# Chaetomium thermophilum CTHT_0004490 (Large ribosomal subunit protein uL3)

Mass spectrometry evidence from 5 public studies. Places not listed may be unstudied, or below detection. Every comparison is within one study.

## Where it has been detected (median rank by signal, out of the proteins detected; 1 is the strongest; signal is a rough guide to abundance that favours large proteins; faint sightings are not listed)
- cultured cells [#100 of 5000 (1 study)]
- mycelium [#300 of 3700 (1 study)]

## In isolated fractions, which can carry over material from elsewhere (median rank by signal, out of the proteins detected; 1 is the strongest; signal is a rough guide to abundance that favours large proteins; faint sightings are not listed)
- cultured cells, high-molecular-weight SEC fractions [#76 of 3000 (1 study)]

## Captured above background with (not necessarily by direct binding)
- Naa15 pull-down vs untagged wild-type control [IgG-Sepharose TAP pull-outs from mycelium of Chaetomium thermophilum]: 4.1× (n=3)
- SND3-TwinStrep/CCDC47-FLAG pull-down vs wild-type control pull-down, both in the ribosome-pellet fraction [ribosome-pellet fraction of anti-FLAG pull-downs from Chaetomium thermophilum membranes]: 2.1× (n=4)